RFS2 (Probable galactinol--sucrose galactosyltransferase 2), Arabidopsis thaliana

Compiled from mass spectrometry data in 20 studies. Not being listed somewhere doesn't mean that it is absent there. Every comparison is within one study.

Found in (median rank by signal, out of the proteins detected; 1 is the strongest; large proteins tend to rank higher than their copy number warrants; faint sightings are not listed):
  seedling | rank 1900 of 5800 (7 studies, 1100 to 3200)
  seedling (Arabidopsis thaliana with Actinacidiphila bryophytorum) | rank 1300 of 2400 (1 study)
  seedling (Arabidopsis thaliana with Actinacidiphila cocklensis) | rank 1300 of 2400 (1 study)
  embryo | rank 1200 of 1900 (1 study)
  whole plant | rank 2200 of 4800 (2 studies, 1900 to 2500)
  root | rank 3900 of 7100 (4 studies, 2100 to 5300)

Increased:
  300 mM mannitol vs control, 24 h — roots of Arabidopsis thaliana Col-0 seedlings — 1.7× (n=4)
  48 h phosphate resupply vs continued phosphate starvation — roots of Arabidopsis thaliana seedlings — 2.9× (n=4)
  ctu2 mutant vs wild type — roots of 15-day-old Arabidopsis thaliana seedlings — 1.5× (n=6)
  imbibed (48 h) vs after-ripened seeds, monosomal fraction — seeds of Arabidopsis thaliana accession Col-0 — 5.1× (n=3)
  gun1-101 clpc1 double mutant (20 days) vs wild type (11 days) — seedlings of Arabidopsis thaliana Col-0 — 3.2× (n=3)
  carbon starvation vs control with carbon — Arabidopsis thaliana Col-0 plants — 9.2× (n=4)
  carbon starvation vs control with carbon, in atg5 knockout — Arabidopsis thaliana plants — 14× (n=4)
  carbon starvation vs control with carbon, in atg7 knockout — Arabidopsis thaliana plants — 9× (n=4)
  carbon starvation vs control with carbon, in atg8 nine-gene mutant — Arabidopsis thaliana plants — 8× (n=4)

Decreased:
  imbibed (48 h) vs after-ripened seeds, monosomal fraction — seeds of Arabidopsis thaliana accession Cvi-0 — quantified only in Cvi AR mono (n=3)
  72 h white light vs 0 h (etiolated) — whole seedlings of Arabidopsis thaliana Col-0 grown 3 days in the dark — 2.6× (n=3)
  96 h white light vs 0 h (etiolated) — whole seedlings of Arabidopsis thaliana Col-0 grown 3 days in the dark — 4.8× (n=3)
  nitrogen starvation vs control with nitrogen — Arabidopsis thaliana Col-0 plants — 3.5× (n=4)
  nitrogen starvation vs control with nitrogen, in atg5 knockout — Arabidopsis thaliana plants — 12× (n=4)
  nitrogen starvation vs control with nitrogen, in atg7 knockout — Arabidopsis thaliana plants — 2.7× (n=4)
  nitrogen starvation vs control with nitrogen, in atg8 nine-gene mutant — Arabidopsis thaliana plants — 27× (n=4)

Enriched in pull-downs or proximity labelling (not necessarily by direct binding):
  AHA-labelled click enrichment vs no-AHA control — click-enriched newly synthesized proteins from Arabidopsis thaliana seedlings — 4.3× (n=4)

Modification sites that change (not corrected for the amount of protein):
  K24 ubiquitination (K-ε-GG) (Q94A08): dexamethasone (10 µM, 6 h, VND7 induction) vs mock, in VND7-VP16-GR line — 10-day-old Arabidopsis thaliana seedlings — 3.2× lower (n=4)